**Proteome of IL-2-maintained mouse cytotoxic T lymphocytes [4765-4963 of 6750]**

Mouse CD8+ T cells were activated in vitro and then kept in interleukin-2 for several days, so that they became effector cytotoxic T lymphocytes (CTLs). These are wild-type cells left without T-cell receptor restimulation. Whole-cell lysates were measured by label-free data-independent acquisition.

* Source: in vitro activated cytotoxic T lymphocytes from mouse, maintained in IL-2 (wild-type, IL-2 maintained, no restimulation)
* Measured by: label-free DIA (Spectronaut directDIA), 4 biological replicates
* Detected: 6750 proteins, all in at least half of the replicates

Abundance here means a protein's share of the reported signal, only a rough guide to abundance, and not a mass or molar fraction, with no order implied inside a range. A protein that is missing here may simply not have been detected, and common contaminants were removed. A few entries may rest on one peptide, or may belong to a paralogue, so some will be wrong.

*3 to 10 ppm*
* Abhd14b
* Abhd6
* Acbd6
* Acsf3
* Alg10b
* Anks1a
* Ano6
* Arhgap5
* Arid3a
* Arl2bp
* Arl6ip4
* Asf1a
* Atp2c1
* Atp6v0c
* Atp9b
* Bcas3
* Bhlhe40
* Blvrb
* C3
* Camkk2
* Casp2
* Cbx4
* Ccdc51
* Cdc26
* Cdc42se2
* Cdca7
* Cep192
* Cep41
* Cetn3
* Ciao2a
* Ciz1
* Clpb
* Cnpy4
* Commd1
* Commd6
* Coq5
* Coq8b
* Cryl1
* Cst3
* Cyp11a1
* Daam1
* Dnajb4
* Dnajb5
* Dock5
* Eaf1
* Ect2
* Eif2ak3
* Eif4e2
* Elp6
* Epb41l3
* Erlin1
* Fam111a
* Fam91a1
* Fbxo4
* Fhl2
* Fntb
* Gadd45gip1
* Galnt3
* Golph3l
* Gpr171
* Gpsm3
* Grn
* Gstz1
* Gzmd
* H2bc18
* Hax1
* Herc1
* Hmg20a
* Hus1
* Iba57
* Ift25
* Il17b
* Ino80c
* Ints15
* Itga4
* Jagn1
* Kansl3
* Kat8
* Kctd5
* Kdm4a
* Kifbp
* Klhl9
* Kptn
* L2hgdh
* Lgals8
* Lrrc8a
* Lsm14b
* Marcks
* Mccc2
* Med18
* Med25
* Mgmt
* Micu2
* Mideas
* Minpp1
* Mitd1
* Mmtag2
* Mroh1
* Mrpl30
* Mrps21
* Mrtfa
* Msh3
* Mtif2
* Mug1
* Nadk2
* Naf1
* Nagpa
* Nars2
* Ndufaf3
* Ndufaf4
* Nek3
* Nfx1
* Nkap
* Nr2c2ap
* Nudt14
* Otud7b
* Oxa1l
* Parl
* Pars2
* Pcyox1
* Pdcd1
* Pdzd8
* Pecr
* Pex16
* Plekhf2
* Pnkd
* Pofut2
* Ppef2
* Prorsd1
* Prrc2b
* Ptar1
* Ptpmt1
* Pxk
* Q3U6N9 UPF0488 protein C8orf33 homolog
* Q8K039 Uncharacterized protein KIAA1143 homolog
* Q91V76 Ester hydrolase C11orf54 homolog
* Q91WE4 UPF0729 protein C18orf32 homolog
* Qpctl
* R3hcc1
* Rab22a
* Rab34
* Rabac1
* Rad54l2
* Ranbp10
* Rbm45
* Rgs1
* Rmdn1
* Rmnd5a
* Rnaseh1
* RO60
* rp9
* Rpl37
* Sap30
* Scnm1
* Sdhaf2
* Serhl
* Serinc1
* Setdb1
* Sharpin
* Sike1
* Sirt6
* Slc25a15
* Slc25a40
* Slc35c1
* Slc37a4
* Smad3
* Smarca2
* Spag5
* Spin1
* Srcap
* Srfbp1
* Stx16
* Supt7l
* Tbc1d5
* Tbx21
* Tec
* Tex264
* Timm17a
* Tmed3
* Tmem115
* Tmem254
* Tnip2
* Trappc9
* Trit1
* Tsen54
* Txndc15
* Uba1y
* Ubxn6
* Usf2
* Vamp7
* Vma12
* Vps33a
* Vps37c
* Wdr45
* Wdr7
* Zcchc10
* Zfand5
* Zfc3h1
* Znf608